Soluble protein fraction of Saccharomyces cerevisiae grown at 25 °C (1 to 447 of 2686)

Yeast cultures grown at 25 °C were lysed, and the soluble fraction was separated from insoluble, pelletable material by centrifugation. This soluble fraction is the unstressed reference for a heat-stress study that tracks proteins leaving solution.

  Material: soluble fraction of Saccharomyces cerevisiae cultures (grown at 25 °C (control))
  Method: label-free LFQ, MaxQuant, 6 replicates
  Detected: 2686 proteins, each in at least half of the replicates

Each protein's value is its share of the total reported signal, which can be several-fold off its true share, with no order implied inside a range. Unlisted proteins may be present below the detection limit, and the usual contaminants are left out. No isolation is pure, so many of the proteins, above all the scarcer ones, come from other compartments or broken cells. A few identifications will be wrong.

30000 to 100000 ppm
gene	description
CDC19	Pyruvate kinase 1
ENO2	Enolase 2
FBA1	Fructose-bisphosphate aldolase
PDC1	Pyruvate decarboxylase isozyme 1
PGK1	Phosphoglycerate kinase

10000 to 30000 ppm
gene	protein
ADH1	Alcohol dehydrogenase 1
ASC1	Small ribosomal subunit protein RACK1
EFT1	Elongation factor 2
GPM1	Phosphoglycerate mutase 1
PGI1	Glucose-6-phosphate isomerase
SSA2	Heat shock protein SSA2
SSB2	Ribosome-associated molecular chaperone SSB2
TDH3	Glyceraldehyde-3-phosphate dehydrogenase 3
TEF1	Elongation factor 1-alpha
TSA1	Peroxiredoxin TSA1
YEF3	Elongation factor 3A

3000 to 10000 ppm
symbol	description
ACT1	Actin
ADE6	Phosphoribosylformylglycinamidine synthase
ADO1	Adenosine kinase
AHP1	Peroxiredoxin AHP1
ALD6	Magnesium-activated aldehyde dehydrogenase, cytosolic
ATP2	ATP synthase subunit beta, mitochondrial
CPR1	Peptidyl-prolyl cis-trans isomerase
CYS3	Cystathionine gamma-lyase
CYS4	Cystathionine beta-synthase
EFB1	Elongation factor 1-beta
ENO1	Enolase 1
FAS1	Fatty acid synthase subunit beta
GND1	6-phosphogluconate dehydrogenase, decarboxylating 1
HSC82	ATP-dependent molecular chaperone HSC82
HXK2	Hexokinase-2
HYP2	Eukaryotic translation initiation factor 5A-1
ILV5	Ketol-acid reductoisomerase, mitochondrial
IPP1	Inorganic pyrophosphatase
PFK1	ATP-dependent 6-phosphofructokinase subunit alpha
PSA1	Mannose-1-phosphate guanyltransferase
RPL10	Large ribosomal subunit protein uL16
RPL2B/RPL2A	Large ribosomal subunit protein uL2B
RPL4A	Large ribosomal subunit protein uL4A
RPL5	Large ribosomal subunit protein uL18
RPP0	Large ribosomal subunit protein uL10
RPS0A	Small ribosomal subunit protein uS2A
RPS1B	Small ribosomal subunit protein eS1B
RPS2	Small ribosomal subunit protein uS5
RPS3	Small ribosomal subunit protein uS3
RPS5	Small ribosomal subunit protein uS7
SAH1	Adenosylhomocysteinase
SSE1	Heat shock protein homolog SSE1
STM1	Suppressor protein STM1
TDH2	Glyceraldehyde-3-phosphate dehydrogenase 2
THR4	Threonine synthase
TIF1	ATP-dependent RNA helicase eIF4A
TPI1	Triosephosphate isomerase
TRR1	Thioredoxin reductase 1
VMA1	V-type proton ATPase catalytic subunit A
VMA2	V-type proton ATPase subunit B

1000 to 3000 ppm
gene	name
AAT2	Aspartate aminotransferase, cytoplasmic
ACC1	Acetyl-CoA carboxylase
ACO1	Aconitate hydratase, mitochondrial
ADE12	Adenylosuccinate synthetase
ADE17	Bifunctional purine biosynthesis protein ADE17
ADE3	C-1-tetrahydrofolate synthase, cytoplasmic
ADE57	Bifunctional purine biosynthetic protein ADE5,7
ADH6	NADP-dependent alcohol dehydrogenase 6
ADK1	Adenylate kinase
ALA1	Alanine--tRNA ligase, mitochondrial
APA1	Protein APA1
APE3	Aminopeptidase Y
ARC1	tRNA-aminoacylation cofactor ARC1
ARO4	Phospho-2-dehydro-3-deoxyheptonate aldolase, tyrosine-inhibited
ARO8	Aromatic/aminoadipate aminotransferase 1
ASN1	Asparagine synthetase [glutamine-hydrolyzing] 1
ASN2	Asparagine synthetase [glutamine-hydrolyzing] 2
ATP1	ATP synthase subunit alpha, mitochondrial
BAT1	Branched-chain-amino-acid aminotransferase, mitochondrial
BMH1	Protein BMH1
CDC48	Cell division control protein 48
CDC60	Leucine--tRNA ligase, cytoplasmic
COF1	Cofilin
DED1	ATP-dependent RNA helicase DED1
DED81	Asparagine--tRNA ligase, cytoplasmic
DPS1	Aspartate--tRNA ligase, cytoplasmic
DUG1	Cys-Gly metallodipeptidase DUG1
DYS1	Deoxyhypusine synthase
EGD1	Nascent polypeptide-associated complex subunit beta-1
ERG10	Acetyl-CoA acetyltransferase
ERG13	Hydroxymethylglutaryl-CoA synthase
FAS2	Fatty acid synthase subunit alpha
FRD1	Fumarate reductase 1
FRS1	Phenylalanine--tRNA ligase beta subunit
FRS2	Phenylalanine--tRNA ligase alpha subunit
GDH1	NADP-specific glutamate dehydrogenase 1
GLK1	Glucokinase-1
GLY1	Low specificity L-threonine aldolase
GPP1	Glycerol-1-phosphate phosphohydrolase 1
GRS1	Glycine--tRNA ligase 1, mitochondrial
GUA1	GMP synthase [glutamine-hydrolyzing]
GUK1	Guanylate kinase
GUS1	Glutamate--tRNA ligase, cytoplasmic
HOM6	Homoserine dehydrogenase
HSP104	Heat shock protein 104
HSP26	Heat shock protein 26
HSP60	Heat shock protein 60, mitochondrial
HXK1	Hexokinase-1
ILS1	Isoleucine--tRNA ligase, cytoplasmic
ILV3	Dihydroxy-acid dehydratase, mitochondrial
IMD3	Inosine-5'-monophosphate dehydrogenase 3
KAP123	Importin subunit beta-4
KRS1	Lysine--tRNA ligase, cytoplasmic
LEU1	3-isopropylmalate dehydratase
LIA1	Deoxyhypusine hydroxylase
MES1	Methionine--tRNA ligase, cytoplasmic
MET6	5-methyltetrahydropteroyltriglutamate--homocysteine methyltransferase
MMF1	Protein MMF1, mitochondrial
OLA1	Obg-like ATPase 1
OYE2	NADPH dehydrogenase 2
PAA1	Polyamine N-acetyltransferase 1
PAB1	Polyadenylate-binding protein, cytoplasmic and nuclear
PDI1	Protein disulfide-isomerase
PFK2	ATP-dependent 6-phosphofructokinase subunit beta
PIL1	Sphingolipid long chain base-responsive protein PIL1
REG1	Resistance to glucose repression protein 1
RNR2	Ribonucleoside-diphosphate reductase small chain 1
RPL12B/RPL12A	Large ribosomal subunit protein uL11B
RPL13B/RPL13A	Large ribosomal subunit protein eL13B
RPL14A	Large ribosomal subunit protein eL14A
RPL23B/RPL23A	Large ribosomal subunit protein uL14B
RPL3	Large ribosomal subunit protein uL3
RPL30	Large ribosomal subunit protein eL30
RPL31A	Large ribosomal subunit protein eL31A
RPL33A	Large ribosomal subunit protein eL33A
RPL35B/RPL35A	Large ribosomal subunit protein uL29B
RPL7B/RPL7A	Large ribosomal subunit protein uL30B
RPL8B	Large ribosomal subunit protein eL8B
RPL9A	Large ribosomal subunit protein uL6A
RPP1A	Large ribosomal subunit protein P1A
RPP1B	Large ribosomal subunit protein P1B
RPS10B/RPS10A	Small ribosomal subunit protein eS10B
RPS12	Small ribosomal subunit protein eS12
RPS13	Small ribosomal subunit protein uS15
RPS15	Small ribosomal subunit protein uS19
RPS16B/RPS16A	Small ribosomal subunit protein uS9B
RPS17B/RPS17A	Small ribosomal subunit protein eS17B
RPS19B/RPS19A	Small ribosomal subunit protein eS19B
RPS22B/RPS22A	Small ribosomal subunit protein uS8B
RPS23B/RPS23A	Small ribosomal subunit protein uS12B
RPS26B/RPS26A	Small ribosomal subunit protein eS26B
RPS7A	Small ribosomal subunit protein eS7A
RPS8B/RPS8A	Small ribosomal subunit protein eS8B
SAM1	S-adenosylmethionine synthase 1
SEC14	SEC14 cytosolic factor
SEC53	Phosphomannomutase
SER1	Phosphoserine aminotransferase
SES1	Serine--tRNA ligase, cytoplasmic
SHM2	Serine hydroxymethyltransferase, cytosolic
SPE3	Spermidine synthase SPE3
SSA1	Heat shock protein SSA1
SSC1	Import motor subunit, mitochondrial
SSZ1	Ribosome-associated complex subunit SSZ1
STI1	Heat shock protein STI1
SUB2	ATP-dependent RNA helicase SUB2
TAL1	Transaldolase
TDH1	Glyceraldehyde-3-phosphate dehydrogenase 1
TEF4	Elongation factor 1-gamma 2
THS1	Threonine--tRNA ligase, cytoplasmic
TKL1	Transketolase 1
TMA19	Translationally-controlled tumor protein homolog
TRP5	Tryptophan synthase
UBA1	Ubiquitin-activating enzyme E1 1
URA1	Dihydroorotate dehydrogenase (fumarate)
URA2	Multifunctional protein URA2
VAS1	Valine--tRNA ligase, mitochondrial
YDL124W	NADPH-dependent alpha-keto amide reductase
YDR341C	Arginine--tRNA ligase, cytoplasmic
YHB1	Flavohemoprotein
YHR020W	Putative proline--tRNA ligase YHR020W
YNL134C	Uncharacterized protein YNL134C
ZUO1	Zuotin

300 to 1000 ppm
symbol	protein_name
AAP1	Alanine/arginine aminopeptidase
ABP1	Actin-binding protein
ACS2	Acetyl-coenzyme A synthetase 2
ADE1	Phosphoribosylaminoimidazole-succinocarboxamide synthase
ADE13	Adenylosuccinate lyase
ADE16	Bifunctional purine biosynthesis protein ADE16
ADE2	Phosphoribosylaminoimidazole carboxylase
ADE4	Amidophosphoribosyltransferase
AIP1	Actin-interacting protein 1
ALD4	Potassium-activated aldehyde dehydrogenase, mitochondrial
APE2	Aminopeptidase 2, mitochondrial
ARA1	D-arabinose dehydrogenase [NAD(P)+] heavy chain
ARB1	ABC transporter ATP-binding protein ARB1
ARF1	ADP-ribosylation factor 1
ARO1	Pentafunctional AROM polypeptide
ARO2	Chorismate synthase ARO2
ARO3	Phospho-2-dehydro-3-deoxyheptonate aldolase, phenylalanine-inhibited
ARX1	Probable metalloprotease ARX1
BAT2	Branched-chain-amino-acid aminotransferase, cytosolic
CAM1	Elongation factor 1-gamma 1
CAR2	Ornithine aminotransferase
CBF5	H/ACA ribonucleoprotein complex subunit CBF5
CCS1	Superoxide dismutase 1 copper chaperone
CCT2	T-complex protein 1 subunit beta
CCT8	T-complex protein 1 subunit theta
CDC37	Hsp90 co-chaperone Cdc37
CHC1	Clathrin heavy chain
CIT1	Citrate synthase, mitochondrial
CLU1	Clustered mitochondria protein 1
CMD1	Calmodulin
COP1	Coatomer subunit alpha
COR1	Cytochrome b-c1 complex subunit 1, mitochondrial
CPA2	Carbamoyl phosphate synthase arginine-specific large chain
CPR3	Peptidyl-prolyl cis-trans isomerase C, mitochondrial
CPR5	Peptidyl-prolyl cis-trans isomerase D
CPR6	Peptidyl-prolyl cis-trans isomerase CPR6
DAK1	Dihydroxyacetone kinase 1
DBP2	ATP-dependent RNA helicase DBP2
DLD3	D-2-hydroxyglutarate--pyruvate transhydrogenase DLD3
DSK2	Ubiquitin domain-containing protein DSK2
EDE1	EH domain-containing and endocytosis protein 1
EFM5	Protein-lysine N-methyltransferase EFM5
EGD2	Nascent polypeptide-associated complex subunit alpha
EXG1	Glucan 1,3-beta-glucosidase I/II
FPR1	FK506-binding protein 1
FPR3	Peptidyl-prolyl cis-trans isomerase
FSH1	Family of serine hydrolases 1
FUM1	Fumarate hydratase, mitochondrial
FUR1	Uracil phosphoribosyltransferase
GCD11	Eukaryotic translation initiation factor 2 subunit gamma
GCN1	eIF-2-alpha kinase activator GCN1
GDI1	Rab GDP-dissociation inhibitor
GET3	ATPase GET3
GFA1	Glutamine--fructose-6-phosphate aminotransferase [isomerizing]
GLC7	Serine/threonine-protein phosphatase PP1-2
GLN1	Glutamine synthetase
GLN4	Glutamine--tRNA ligase
GLR1	Glutathione reductase
GLT1	Glutamate synthase [NADH]
GPD1	Glycerol-3-phosphate dehydrogenase [NAD(+)] 1
GPD2	Glycerol-3-phosphate dehydrogenase [NAD(+)] 2, mitochondrial
GPH1	Glycogen phosphorylase
GPX2	Glutathione peroxidase-like peroxiredoxin 2
GSP2	GTP-binding nuclear protein GSP2/CNR2
HAP1	Heme-responsive zinc finger transcription factor HAP1
HCR1	Eukaryotic translation initiation factor 3 subunit J
HEF3	Elongation factor 3B
HIS1	ATP phosphoribosyltransferase
HIS4	Histidine biosynthesis trifunctional protein
HIS7	Imidazole glycerol phosphate synthase hisHF
HOM2	Aspartate-semialdehyde dehydrogenase
HRI1	Protein HRI1
HTB2/HTB1	Histone H2B.2
HTS1	Histidine--tRNA ligase, mitochondrial
IDH2	Isocitrate dehydrogenase [NAD] subunit 2, mitochondrial
IDP1	Isocitrate dehydrogenase [NADP], mitochondrial
ILV2	Acetolactate synthase catalytic subunit, mitochondrial
ILV6	Acetolactate synthase small subunit, mitochondrial
IMD4	Inosine-5'-monophosphate dehydrogenase 4
KAR2	Endoplasmic reticulum chaperone BiP
KES1	Oxysterol-binding protein homolog 4
KGD1	2-oxoglutarate dehydrogenase, mitochondrial
LEU4	2-isopropylmalate synthase
LEU9	2-isopropylmalate synthase 2, mitochondrial
LPD1	Dihydrolipoyl dehydrogenase, mitochondrial
LSP1	Sphingolipid long chain base-responsive protein LSP1
LYS21	Homocitrate synthase, mitochondrial
LYS9	Saccharopine dehydrogenase [NADP(+), L-glutamate-forming]
MAE1	NAD-dependent malic enzyme, mitochondrial
MAP1	Methionine aminopeptidase 1
MDH1	Malate dehydrogenase, mitochondrial
MLC1	Myosin light chain 1
MVD1	Diphosphomevalonate decarboxylase
NAP1	Nucleosome assembly protein
NCL1	Multisite-specific tRNA:(cytosine-C(5))-methyltransferase
NEW1	[NU+] prion formation protein 1
NOP1	rRNA 2'-O-methyltransferase fibrillarin
NOP56	Nucleolar protein 56
NOP58	Nucleolar protein 58
NPL3	Serine/arginine (SR)-type shuttling mRNA binding protein NPL3
NPT1	Nicotinate phosphoribosyltransferase
NSR1	Nuclear localization sequence-binding protein
PDB1	Pyruvate dehydrogenase E1 component subunit beta, mitochondrial
PEP4	Saccharopepsin
PFY1	Profilin
PGM1	Phosphoglucomutase 1
PGM2	Phosphoglucomutase 2
PHO3	Constitutive acid phosphatase
PMA1/PMA2	Plasma membrane ATPase 1
PMI40	Mannose-6-phosphate isomerase
POL30	Proliferating cell nuclear antigen
PRD1	Saccharolysin
PRO2	Gamma-glutamyl phosphate reductase
PRO3	Pyrroline-5-carboxylate reductase
PST2	Protoplast secreted protein 2
PYC2	Pyruvate carboxylase 2
PYP1	Polyol phosphate phosphatase PYP1
QRI1	UDP-N-acetylglucosamine pyrophosphorylase
RAD23	UV excision repair protein RAD23
REE1	Regulation of enolase protein 1
RIB4	6,7-dimethyl-8-ribityllumazine synthase
RLI1	Translation initiation factor RLI1
RNA1	Ran GTPase-activating protein 1
RNR1	Ribonucleoside-diphosphate reductase large chain 1
RNR4	Ribonucleoside-diphosphate reductase small chain 2
RPA135	DNA-directed RNA polymerase I subunit RPA135
RPA190	DNA-directed RNA polymerase I subunit RPA190
RPE1	Ribulose-phosphate 3-epimerase
RPL11B/RPL11A	Large ribosomal subunit protein uL5B
RPL15A	Large ribosomal subunit protein eL15A
RPL16B	Large ribosomal subunit protein uL13B
RPL17B	Large ribosomal subunit protein uL22B
RPL18B/RPL18A	Large ribosomal subunit protein eL18B
RPL19B/RPL19A	Large ribosomal subunit protein eL19
RPL1B/RPL1A	Large ribosomal subunit protein uL1B
RPL20B/RPL20A	Large ribosomal subunit protein eL20B
RPL21A	Large ribosomal subunit protein eL21A
RPL22A	Large ribosomal subunit protein eL22A
RPL25	Large ribosomal subunit protein uL23
RPL28	Large ribosomal subunit protein uL15
RPL33B	Large ribosomal subunit protein eL33B
RPL38	Large ribosomal subunit protein eL38
RPL43B/RPL43A	Large ribosomal subunit protein eL43B
RPL6B	Large ribosomal subunit protein eL6B
RPN1	26S proteasome regulatory subunit RPN1
RPO21	DNA-directed RNA polymerase II subunit RPB1
RPP2B	Large ribosomal subunit protein P2B
RPS14B/RPS14A	Small ribosomal subunit protein uS11B
RPS18B/RPS18A	Small ribosomal subunit protein uS13B
RPS21A	Small ribosomal subunit protein eS21A
RPS27B/RPS27A	Small ribosomal subunit protein eS27B
RPS4B/RPS4A	Small ribosomal subunit protein eS4B
RPS7B	Small ribosomal subunit protein eS7B
RPS9B	Small ribosomal subunit protein uS4B
RVB1	RuvB-like protein 1
SAC6	Fimbrin
SAM2	S-adenosylmethionine synthase 2
SAM4	Homocysteine S-methyltransferase 2
SBP1	Single-stranded nucleic acid-binding protein
SCP160	Protein SCP160
SEC13	Protein transport protein SEC13
SEC21	Coatomer subunit gamma
SEC27	Coatomer subunit beta'
SEC31	Protein transport protein SEC31
SFM1	Protein arginine N-methyltransferase SFM1
SGT2	Small glutamine-rich tetratricopeptide repeat-containing protein 2
SHM1	Serine hydroxymethyltransferase, mitochondrial
SNU13	13 kDa ribonucleoprotein-associated protein
SOD1	Superoxide dismutase [Cu-Zn]
SOD2	Superoxide dismutase [Mn], mitochondrial
SRO9	RNA-binding protein SRO9
SRP1	Importin subunit alpha
SSB1	Ribosome-associated molecular chaperone SSB1
SUI1	Eukaryotic translation initiation factor eIF-1
SUI2	Eukaryotic translation initiation factor 2 subunit alpha
SUI3	Eukaryotic translation initiation factor 2 subunit beta
SUP45	Eukaryotic peptide chain release factor subunit 1
SVF1	Ceramide-binding protein SVF1
THR1	Homoserine kinase
TIF3	Eukaryotic translation initiation factor 4B
TIF34	Eukaryotic translation initiation factor 3 subunit I
TIF5	Eukaryotic translation initiation factor 5
TIF6	Eukaryotic translation initiation factor 6
TPS1	Alpha,alpha-trehalose-phosphate synthase [UDP-forming] 56 kDa subunit
TRM82	tRNA (guanine-N(7)-)-methyltransferase non-catalytic subunit TRM82
TRX1	Thioredoxin-1
TRX2	Thioredoxin-2
TUB1	Tubulin alpha-1 chain
TUB2	Tubulin beta chain
TUF1	Elongation factor Tu, mitochondrial
TY1B-OL	Transposon Ty1-OL Gag-Pol polyprotein
TYS1	Tyrosine--tRNA ligase, cytoplasmic
UGP1	UTP--glucose-1-phosphate uridylyltransferase
URA4	Dihydroorotase
URA5	Orotate phosphoribosyltransferase 1
URA7	CTP synthase 1
VMA13	V-type proton ATPase subunit H
VMA4	V-type proton ATPase subunit E
VMA5	V-type proton ATPase subunit C
VMA6	V-type proton ATPase subunit d
WRS1	Tryptophan--tRNA ligase, cytoplasmic
WTM1	Transcriptional modulator WTM1
XRN1	5'-3' exoribonuclease 1
YLR179C	Uncharacterized protein YLR179C
YMR099C	Glucose-6-phosphate 1-epimerase
YMR226C	NADP-dependent 3-hydroxy acid dehydrogenase
YNL247W	Cysteine--tRNA ligase
YPR1	Aldehyde reductase YPR1
YRB1	Ran-specific GTPase-activating protein 1
ZPR1	Zinc finger chaperone ZPR1
ZWF1	Glucose-6-phosphate 1-dehydrogenase

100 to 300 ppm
gene	name
AAH1	Adenine deaminase
ACB1	Acyl-CoA-binding protein
ACO2	Homocitrate dehydratase, mitochondrial
ADH3	Alcohol dehydrogenase 3, mitochondrial
APT1	Adenine phosphoribosyltransferase 1
CRM1	Exportin-1
DPH5	Diphthine methyl ester synthase
ERB1	Ribosome biogenesis protein ERB1
ERG20	Farnesyl pyrophosphate synthase
GAS1	1,3-beta-glucanosyltransferase GAS1
GRE2	NADPH-dependent methylglyoxal reductase GRE2
HMT1	Protein arginine N-methyltransferase 1
HRP1	Nuclear polyadenylated RNA-binding protein 4
HSP82	ATP-dependent molecular chaperone HSP82
IDH1	Isocitrate dehydrogenase [NAD] subunit 1, mitochondrial
LSC1	Succinate--CoA ligase [ADP-forming] subunit alpha, mitochondrial
LSG1	Large subunit GTPase 1
LYS2	L-2-aminoadipate reductase
LYS4	Homoaconitase, mitochondrial
MCA1	Metacaspase-1
MIS1	C-1-tetrahydrofolate synthase, mitochondrial
MRP8	Uncharacterized protein MRP8
NTF2	Nuclear transport factor 2
NUP2	Nucleoporin NUP2
PDA1	Pyruvate dehydrogenase E1 component subunit alpha, mitochondrial
PHO11	Acid phosphatase PHO11
PNC1	Nicotinamidase
PRE6	Proteasome subunit alpha type-4
PUP3	Proteasome subunit beta type-3
PUS7	Multisubstrate pseudouridine synthase 7
QCR2	Cytochrome b-c1 complex subunit 2, mitochondrial
RDL1	Thiosulfate:glutathione sulfurtransferase
RIB3	3,4-dihydroxy-2-butanone 4-phosphate synthase
RPG1	Eukaryotic translation initiation factor 3 subunit A
RPN8	26S proteasome regulatory subunit RPN8
RPP2A	Large ribosomal subunit protein P2A
RPS28A/RPS28B	Small ribosomal subunit protein eS28A
RPS6B/RPS6A	Small ribosomal subunit protein eS6B
RPT5	26S proteasome regulatory subunit 6A
SEC23	Protein transport protein SEC23
SEC26	Coatomer subunit beta
SHB17	Sedoheptulose 1,7-bisphosphatase
SIS1	Protein SIS1
SLA1	Actin cytoskeleton-regulatory complex protein SLA1
SOL3	6-phosphogluconolactonase 3
SPT16	FACT complex subunit SPT16
SRB5	Mediator of RNA polymerase II transcription subunit 18
SRV2	Adenylyl cyclase-associated protein
SSD1	Protein SSD1
SUP35	Eukaryotic peptide chain release factor GTP-binding subunit
TCP1	T-complex protein 1 subunit alpha
TIF35	Eukaryotic translation initiation factor 3 subunit G
TPA1	Prolyl 3,4-dihydroxylase TPA1
TRP2	Anthranilate synthase component 1
TRP3	Multifunctional tryptophan biosynthesis protein
URA6	Uridylate kinase
YDJ1	Mitochondrial protein import protein MAS5
YOL057W	Probable dipeptidyl peptidase 3

Glycolytic enzymes dominate, led by enolase 2, pyruvate kinase, pyruvate decarboxylase and aldolase. Elongation factors, cytosolic chaperones and peroxiredoxins follow. Sulfur amino acid enzymes such as CYS4 and CYS3 also rank fairly high.